Title: Arabidopsis thaliana At4g02580 – NADH dehydrogenase [ubiquinone] flavoprotein 2, mitochondrial

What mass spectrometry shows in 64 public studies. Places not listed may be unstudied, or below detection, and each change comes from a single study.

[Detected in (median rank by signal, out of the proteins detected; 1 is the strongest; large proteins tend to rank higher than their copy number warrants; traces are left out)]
* mature pollen — rank 350 of 3700 (1 study)
* leaf trichomes — rank 200 of 940 (1 study)
* whole plant — rank 950 of 4600 (5 studies, 380 to 2000)
* seedling — rank 880 of 3900 (20 studies, middle half 770 to 1200)
* cultured cells — rank 880 of 3500 (3 studies, 640 to 910)
* rosette — rank 990 of 3800 (3 studies, 840 to 1500)
* root — rank 1300 of 5700 (6 studies, 490 to 2500)
* leaf epidermis — rank 1100 of 3700 (1 study)
* leaf — rank 930 of 2700 (12 studies, middle half 800 to 1000)
* shoot — rank 1200 of 4400 (5 studies, 910 to 4100)
* leaf epidermis (Arabidopsis thaliana with Fusarium graminearum) — rank 1100 of 3600 (1 study)
* seed — rank 800 of 1400 (3 studies, 620 to 900)
* seedling (Arabidopsis thaliana with Actinacidiphila bryophytorum) — rank 1100 of 2400 (1 study)
* dry seed — rank 1200 of 2800 (1 study)
* seedling (Arabidopsis thaliana with Actinacidiphila cocklensis) — rank 1300 of 2400 (1 study)
* cell suspension culture — rank 2400 of 4800 (1 study)

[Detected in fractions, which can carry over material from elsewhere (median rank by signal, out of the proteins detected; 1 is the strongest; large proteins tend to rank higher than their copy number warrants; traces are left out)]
* root, plasma membrane — rank 100 of 4800 (1 study)
* pollen, mitochondria — rank 45 of 880 (1 study)
* cell suspension culture, soluble fraction — rank 660 of 6000 (1 study)
* leaf, membranes — rank 540 of 2600 (1 study)
* chloroplasts — rank 680 of 3700 (1 study)
* shoot, thylakoids — rank 740 of 2600 (1 study)
* seed, polysomes — rank 1100 of 5300 (1 study)
* seed, monosomes — rank 1300 of 6300 (1 study)
* inflorescence, nuclei-enriched extract — rank 960 of 3200 (1 study)

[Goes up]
* seeds of Arabidopsis thaliana Col-0; 48 h vs 26 h after imbibition: 5.9x (n=3)

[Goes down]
* leaves of mature rosette of Arabidopsis thaliana; ciaf1-1 mutant vs wild type Col-0: 1.5x (n=2)

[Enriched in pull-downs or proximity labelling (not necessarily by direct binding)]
* mitochondria from flower buds of Arabidopsis thaliana expressing the IMTACT construct; IMTACT affinity-purified vs crude mitochondrial fraction, flower buds: 1.7x (n=4)